== Caenorhabditis elegans CELE_T11B7.5 – Secreted protein [Q22390] ==

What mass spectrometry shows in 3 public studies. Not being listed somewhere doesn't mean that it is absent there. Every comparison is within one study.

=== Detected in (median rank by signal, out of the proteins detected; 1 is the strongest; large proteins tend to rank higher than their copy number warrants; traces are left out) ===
dauer larva — rank 1800 of 3100 (1 study)

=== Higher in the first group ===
whole L1 larvae of Caenorhabditis elegans (wild type N2) | UV-B (60 mJ/cm2, 6 h) vs mock treatment | 1.9× (n=5)
whole L1 larvae of Caenorhabditis elegans lin-52(n771) mutants | UV-B (60 mJ/cm2, 6 h) vs mock treatment | 1.8× (n=5)
1-day-old adult Caenorhabditis elegans sek-1 mutant worms | cisplatin (300 ug/ml, 6 h) vs untreated, in sek-1 mutants | 2.5× (n=4)